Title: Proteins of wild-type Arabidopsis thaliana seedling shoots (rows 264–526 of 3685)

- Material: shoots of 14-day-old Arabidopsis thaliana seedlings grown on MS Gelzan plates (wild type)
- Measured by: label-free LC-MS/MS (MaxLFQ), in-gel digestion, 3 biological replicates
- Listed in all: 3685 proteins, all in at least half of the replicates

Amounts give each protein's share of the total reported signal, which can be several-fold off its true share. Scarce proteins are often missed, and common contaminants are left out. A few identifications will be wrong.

rank,gene,protein,amount (ppm)
264,GLYK,"D-glycerate 3-kinase, chloroplastic",490
265,psbE,Cytochrome b559 subunit alpha,490
266,At3g44330,Nicalin,490
267,At5g02240,Uncharacterized protein At5g02240,490
268,TGG1,Myrosinase 1,490
269,At2g35410,Putative chloroplast RNA binding protein,490
270,TUBB5,Tubulin beta-5 chain,490
271,RPL15A,Large ribosomal subunit protein eL15z,490
272,RPL22B,Large ribosomal subunit protein eL22z,490
273,CDC48A,Cell division control protein 48 homolog A,480
274,ENH1,enhancer of sos3-1,480
275,CURT1A,"Protein CURVATURE THYLAKOID 1A, chloroplastic",480
276,RPS21B,Small ribosomal subunit protein eS21z,480
277,METK3,S-adenosylmethionine synthase 3,480
278,TRXM2,"Thioredoxin M2, chloroplastic",480
279,RPS24B,Small ribosomal subunit protein eS24y,470
280,At3g61870,Plant/protein,470
281,At5g11330,FAD-binding domain-containing protein,470
282,RPL14B,Large ribosomal subunit protein eL14y,470
283,AHA1,"ATPase 1, plasma membrane-type",460
284,ALDH11A3,NADP-dependent glyceraldehyde-3-phosphate dehydrogenase,460
285,PME3,Pectinesterase/pectinesterase inhibitor 3,460
286,RGP1,UDP-arabinopyranose mutase 1,460
287,RPL37AC,Large ribosomal subunit protein eL43y,450
288,MS2,5-methyltetrahydropteroyltriglutamate--homocysteine methyltransferase 2,450
289,ADH2,Alcohol dehydrogenase class-3,450
290,CYFBP,"Fructose-1,6-bisphosphatase, cytosolic",450
291,RPI3,"Probable ribose-5-phosphate isomerase 3, chloroplastic",450
292,At5g47190,Large ribosomal subunit protein bL19cy,450
293,At1g56190,"Phosphoglycerate kinase 2, chloroplastic",450
294,CTIMC,"Triosephosphate isomerase, cytosolic",450
295,RPL7AA,Large ribosomal subunit protein eL8z,450
296,petB,Cytochrome b6,440
297,RPS16B,Small ribosomal subunit protein uS9y,440
298,NAP1,Protein NAP1,430
299,GLN1-3,Glutamine synthetase cytosolic isozyme 1-3,430
300,PAP8,"Probable plastid-lipid-associated protein 8, chloroplastic",430
301,MDAR1,"Monodehydroascorbate reductase 1, peroxisomal",430
302,BOU,Mitochondrial carnitine/acylcarnitine carrier-like protein,430
303,PGDH1,"D-3-phosphoglycerate dehydrogenase 1, chloroplastic",430
304,CYP74A,"Allene oxide synthase, chloroplastic",430
305,HSP70-14,Heat shock 70 kDa protein 14,430
306,XTH4,Xyloglucan endotransglucosylase/hydrolase protein 4,430
307,rps7-A,Small ribosomal subunit protein uS7cz/uS7cy,420
308,At3g08740,Elongation factor P (EF-P) family protein,420
309,PSB27-1,"Photosystem II repair protein PSB27-H1, chloroplastic",420
310,ADF3,Actin-depolymerizing factor 3,420
311,At4g28440,Uncharacterized protein At4g28440,420
312,rps11,Small ribosomal subunit protein uS11c,420
313,ASP5,"Aspartate aminotransferase, chloroplastic",410
314,RPL6,Large ribosomal subunit protein uL6c,410
315,ALAAT1,"Alanine aminotransferase 1, mitochondrial",410
316,RPS21C,Small ribosomal subunit protein eS21y,410
317,KAS1,"3-oxoacyl-[acyl-carrier-protein] synthase I, chloroplastic",410
318,BGLU44,Beta-glucosidase 44,410
319,REC1,Protein REDUCED CHLOROPLAST COVERAGE 1,410
320,ARP1,Large ribosomal subunit protein uL3z,410
321,RH3,"DEAD-box ATP-dependent RNA helicase 3, chloroplastic",410
322,PED1,"3-ketoacyl-CoA thiolase 2, peroxisomal",400
323,rpl14,Large ribosomal subunit protein uL14c,400
324,RABA2C,Ras-related protein RABA2c,400
325,CLPR1,"ATP-dependent Clp protease proteolytic subunit-related protein 1, chloroplastic",400
326,RPL1,Large ribosomal subunit protein uL1c,400
327,rps3,Small ribosomal subunit protein uS3c,400
328,RPL22C,Large ribosomal subunit protein eL22y,400
329,MPA1,Puromycin-sensitive aminopeptidase,390
330,ACO3,"Aconitate hydratase 3, mitochondrial",390
331,TIC110,"Protein TIC110, chloroplastic",390
332,RPL21A,Large ribosomal subunit protein eL21z/eL21y,390
333,RPL26A,Large ribosomal subunit protein uL24z,390
334,CPX1,"Coproporphyrinogen-III oxidase 1, chloroplastic",390
335,rpl16,Large ribosomal subunit protein uL16c,390
336,CAD4,Cinnamyl alcohol dehydrogenase 4,390
337,RPL21,Large ribosomal subunit protein bL21c,380
338,APX3,L-ascorbate peroxidase 3,380
339,GRF9,14-3-3-like protein GF14 mu,380
340,SYT1,Synaptotagmin-1,380
341,OASB,"Cysteine synthase, chloroplastic/chromoplastic",380
342,At3g20820,Leucine-rich repeat-containing N-terminal plant-type domain-containing protein,380
343,RPS15AA,Small ribosomal subunit protein uS8z/uS8w,380
344,GRF3,14-3-3-like protein GF14 psi,370
345,RPL6C,Large ribosomal subunit protein eL6x,370
346,XYL1,Alpha-xylosidase 1,370
347,CARB,"Carbamoyl phosphate synthase arginine-specific large chain, chloroplastic",370
348,RPL9B,Large ribosomal subunit protein uL6z/uL6y,360
349,LTA2,"Dihydrolipoyllysine-residue acetyltransferase component 4 of pyruvate dehydrogenase complex, chloroplastic",360
350,RBG8,Glycine-rich RNA-binding protein 8,360
351,GSTU20,Glutathione S-transferase U20,360
352,UGD2,UDP-glucose 6-dehydrogenase 2,360
353,RABB1C,Ras-related protein RABB1c,360
354,At1g78850,EP1-like glycoprotein 3,360
355,PAP3,"Probable plastid-lipid-associated protein 3, chloroplastic",360
356,At3g54400,Peptidase A1 domain-containing protein,360
357,ANN1,Annexin D1,350
358,RPS7C,Small ribosomal subunit protein eS7x,350
359,HSP90-7,Endoplasmin homolog,350
360,RPL32A,Large ribosomal subunit protein eL32z,350
361,PAB8,Polyadenylate-binding protein 8,350
362,At2g44640,Expressed protein,350
363,RACK1A,Small ribosomal subunit protein RACK1z,350
364,IIL1,"3-isopropylmalate dehydratase large subunit, chloroplastic",350
365,PAP4,"Probable plastid-lipid-associated protein 4, chloroplastic",350
366,HEMB1,"Delta-aminolevulinic acid dehydratase 1, chloroplastic",340
367,ISPG,"4-hydroxy-3-methylbut-2-en-1-yl diphosphate synthase (ferredoxin), chloroplastic",340
368,CDSP32,"Thioredoxin-like protein CDSP32, chloroplastic",340
369,PLDALPHA1,Phospholipase D alpha 1,340
370,CYP19-1,Peptidyl-prolyl cis-trans isomerase CYP19-1,340
371,At3g13860,"Chaperonin CPN60-like 2, mitochondrial",340
372,DGR2,"Protein DUF642 L-GALACTONO-1,4-LACTONE-RESPONSIVE GENE 2",340
373,rps2,Small ribosomal subunit protein uS2c,340
374,AOR,"NADPH-dependent alkenal/one oxidoreductase, chloroplastic",340
375,rps18,Small ribosomal subunit protein bS18c,340
376,RPS19A,Small ribosomal subunit protein eS19z,340
377,At1g14810,Semialdehyde dehydrogenase family protein,330
378,CHLI1,"Magnesium-chelatase subunit ChlI-1, chloroplastic",330
379,BXL1,Beta-D-xylosidase 1,330
380,SIR,"Assimilatory sulfite reductase (ferredoxin), chloroplastic",330
381,GSA1,"Glutamate-1-semialdehyde 2,1-aminomutase 1, chloroplastic",330
382,RPS11C,Small ribosomal subunit protein uS17x,330
383,GRF5,14-3-3-like protein GF14 upsilon,320
384,AtUSP,Universal stress protein,320
385,SBP2,Selenium-binding protein 2,320
386,RPT5A,26S proteasome regulatory subunit 6A homolog A,320
387,CHLM,"Magnesium protoporphyrin IX methyltransferase, chloroplastic",320
388,PGM1,"2,3-bisphosphoglycerate-independent phosphoglycerate mutase 1",320
389,HTR2,Histone H3.1,320
390,At1g09640,Probable elongation factor 1-gamma 1,320
391,At5g11420,BIIDXI-like protein At5g11420,320
392,RPS14B,Small ribosomal subunit protein uS11y,310
393,At1g70730,"Probable phosphoglucomutase, cytoplasmic 2",310
394,TOC75-3,"Protein TOC75-3, chloroplastic",310
395,At1g03680,"Thioredoxin M1, chloroplastic",310
396,MOD1,"Enoyl-[acyl-carrier-protein] reductase [NADH], chloroplastic",310
397,DIT2-1,"Dicarboxylate transporter 2.1, chloroplastic",310
398,At2g37660,"Uncharacterized protein At2g37660, chloroplastic",310
399,At2g10940,At2g10940/F15K19.1,310
400,RPL13AB,Large ribosomal subunit protein uL13y,310
401,rpl23-A,Large ribosomal subunit protein uL23cz/uL23cy,310
402,EMB2360,"Glutathione reductase, chloroplastic",310
403,ACLB-1,ATP-citrate synthase beta chain protein 1,310
404,RPP3B,Large ribosomal subunit protein P3y,310
405,RRF,"Ribosome-recycling factor, chloroplastic",300
406,MTHFR1,Methylenetetrahydrofolate reductase (NADH) 1,300
407,TIC55,"Protein TIC 55, chloroplastic",300
408,GDH2,Glutamate dehydrogenase 2,300
409,ARFA1F,ADP-ribosylation factor A1F,300
410,RPL18AB,Large ribosomal subunit protein eL20y,300
411,SKU5,Monocopper oxidase-like protein SKU5,300
412,ADK2,Adenosine kinase 2,300
413,GAD2,Glutamate decarboxylase 2,300
414,CNX1,Calnexin homolog 1,300
415,P5CSA,Delta-1-pyrroline-5-carboxylate synthase A,300
416,RPL17A,Large ribosomal subunit protein uL22z,300
417,GRF10,14-3-3-like protein GF14 epsilon,300
418,PHS2,"Alpha-glucan phosphorylase 2, cytosolic",300
419,PNSL4,"Photosynthetic NDH subunit of lumenal location 4, chloroplastic",290
420,ALDH3F1,Aldehyde dehydrogenase family 3 member F1,290
421,accD,"Acetyl-coenzyme A carboxylase carboxyl transferase subunit beta, chloroplastic",290
422,BCAT3,"Branched-chain-amino-acid aminotransferase 3, chloroplastic",290
423,BCA4,Beta carbonic anhydrase 4,290
424,At3g13930,"Dihydrolipoyllysine-residue acetyltransferase component 2 of pyruvate dehydrogenase complex, mitochondrial",290
425,PGM2,"Probable 2,3-bisphosphoglycerate-independent phosphoglycerate mutase 2",290
426,PBP1,PYK10-binding protein 1,290
427,NADP-ME2,NADP-dependent malic enzyme 2,290
428,VDAC2,Mitochondrial outer membrane protein porin 2,290
429,TIC62,"Protein TIC 62, chloroplastic",290
430,SBT1.4,Subtilisin-like protease SBT1.4,290
431,TUBB7,Tubulin beta-7 chain,290
432,HCF244,"Protein HIGH CHLOROPHYLL FLUORESCENCE PHENOTYPE 244, chloroplastic",290
433,CHC1,Clathrin heavy chain 1,290
434,TOC159,"Translocase of chloroplast 159, chloroplastic",290
435,CHLD,"Magnesium-chelatase subunit ChlD, chloroplastic",290
436,RPS16-1,Small ribosomal subunit protein bS16cy,290
437,SBP1,Selenium-binding protein 1,280
438,TIM,"Triosephosphate isomerase, chloroplastic",280
439,RPL28A,Large ribosomal subunit protein eL28z,280
440,RPS13A,Small ribosomal subunit protein uS15z,280
441,rpoA,DNA-directed RNA polymerase subunit alpha,280
442,PAE7,Pectin acetylesterase 7,280
443,At1g29670,GDSL esterase/lipase At1g29670,280
444,FDM1,Factor of DNA methylation 1,280
445,HSK,Homoserine kinase,280
446,GRF4,14-3-3-like protein GF14 phi,280
447,CCT4,T-complex protein 1 subunit delta,270
448,CPN60B2,"Chaperonin 60 subunit beta 2, chloroplastic",270
449,LAP1,Leucine aminopeptidase 1,270
450,CYSC1,"Bifunctional L-3-cyanoalanine synthase/cysteine synthase C1, mitochondrial",270
451,CYP18-3,Peptidyl-prolyl cis-trans isomerase CYP18-3,270
452,SAM1,S-adenosylmethionine synthase 1,270
453,LYSA2,"Diaminopimelate decarboxylase 2, chloroplastic",270
454,RABD2B,Ras-related protein RABD2b,270
455,YCF54,"Protein YCF54, chloroplastic",270
456,JAL35,Jacalin-related lectin 35,270
457,TS1,"Threonine synthase 1, chloroplastic",270
458,TUBB6,Tubulin beta-6 chain,270
459,At3g58140,"Phenylalanine--tRNA ligase, chloroplastic/mitochondrial",270
460,GEP,"Probable glutamyl endopeptidase, chloroplastic",270
461,RPS6,Small ribosomal subunit protein bS6c,270
462,PGK3,"Phosphoglycerate kinase 3, cytosolic",270
463,TIP2-1,Aquaporin TIP2-1,270
464,At4g18810,NAD(P)-binding Rossmann-fold superfamily protein,270
465,FKBP16-4,"Peptidyl-prolyl cis-trans isomerase FKBP16-4, chloroplastic",270
466,HHL1,"Protein HHL1, chloroplastic",270
467,USP,UDP-sugar pyrophosphorylase,270
468,BGLU23,Beta-glucosidase 23,260
469,NSP1,Thiohydroximate-O-sulfate sulfur/sulfate-lyase (nitrile-forming) NSP1,260
470,RPL4A,Large ribosomal subunit protein uL4z,260
471,RPL5,Large ribosomal subunit protein uL5c,260
472,DHAR1,"Glutathione S-transferase DHAR1, mitochondrial",260
473,CCT6A,T-complex protein 1 subunit zeta 1,260
474,CYP38,"Peptidyl-prolyl cis-trans isomerase CYP38, chloroplastic",260
475,RPL31,Large ribosomal subunit protein bL31c,260
476,VDAC1,Mitochondrial outer membrane protein porin 1,260
477,At3g02730,"Thioredoxin F1, chloroplastic",260
478,RPS17A,Small ribosomal subunit protein eS17z,260
479,AXS2,UDP-D-apiose/UDP-D-xylose synthase 2,260
480,APE1,ACCLIMATION OF PHOTOSYNTHESIS TO ENVIRONMENT,260
481,TIF3A1,Eukaryotic translation initiation factor 3 subunit A,260
482,PDE334,PIGMENT DEFECTIVE 334,260
483,VHA-C,V-type proton ATPase subunit C,260
484,CHLH,"Magnesium-chelatase subunit ChlH, chloroplastic",250
485,PHB3,"Prohibitin-3, mitochondrial",250
486,ELF5A-2,Eukaryotic translation initiation factor 5A-2,250
487,At1g52510,(thale cress) hypothetical protein,250
488,IDH5,"Isocitrate dehydrogenase [NAD] catalytic subunit 5, mitochondrial",250
489,IRP3,"INVOLVED IN rRNA PROCESSING 3, BPA1-Like 1",250
490,FTSZ2-1,"Cell division protein FtsZ homolog 2-1, chloroplastic",250
491,RPL7AB,Large ribosomal subunit protein eL8y,250
492,At2g17695,UPF0548 protein At2g17695,250
493,CAD9,Probable cinnamyl alcohol dehydrogenase 9,250
494,CP31B,"RNA-binding protein CP31B, chloroplastic",250
495,FTSH8,"ATP-dependent zinc metalloprotease FTSH 8, chloroplastic",250
496,SPDSYN2,Spermidine synthase 2,250
497,PDX13,Pyridoxal 5'-phosphate synthase subunit PDX1.3,250
498,RPL5A,Large ribosomal subunit protein uL18z,250
499,AER,NADPH-dependent oxidoreductase 2-alkenal reductase,250
500,DIT1,"Dicarboxylate transporter 1, chloroplastic",250
501,MET1,"Protein MET1, chloroplastic",250
502,VDAC4,Mitochondrial outer membrane protein porin 4,240
503,PPOX1,"Protoporphyrinogen oxidase 1, chloroplastic",240
504,PDX11,Pyridoxal 5'-phosphate synthase subunit PDX1.1,240
505,At3g24170,"Glutathione reductase, cytosolic",240
506,DHS2,"Phospho-2-dehydro-3-deoxyheptonate aldolase 2, chloroplastic",240
507,BGLU18,Beta-D-glucopyranosyl abscisate beta-glucosidase,240
508,TIG,"Trigger factor-like protein TIG, Chloroplastic",240
509,PBF1,Proteasome subunit beta type-1,240
510,ZEP,"Zeaxanthin epoxidase, chloroplastic",240
511,At1g67280,"Probable lactoylglutathione lyase, chloroplastic",240
512,UAP56a,homolog of human UAP56 a,240
513,GLT1,"Glutamate synthase 1 [NADH], chloroplastic",240
514,CAT1,Catalase-1,240
515,LTP1,Non-specific lipid-transfer protein 1,240
516,At3g22850,(thale cress) hypothetical protein,240
517,ndhH,"NAD(P)H-quinone oxidoreductase subunit H, chloroplastic",240
518,At3g47520,"Malate dehydrogenase, chloroplastic",240
519,DRP2B,Dynamin-2B,240
520,LUT2,"Lycopene epsilon cyclase, chloroplastic",240
521,CORI3,Cystine lyase CORI3,240
522,GLN1-1,Glutamine synthetase cytosolic isozyme 1-1,230
523,CLPR2,"ATP-dependent Clp protease proteolytic subunit-related protein 2, chloroplastic",230
524,CLPP5,"ATP-dependent Clp protease proteolytic subunit 5, chloroplastic",230
525,FLU,"Protein FLUORESCENT IN BLUE LIGHT, chloroplastic",230
526,TL17,"Thylakoid lumenal 17.4 kDa protein, chloroplastic",230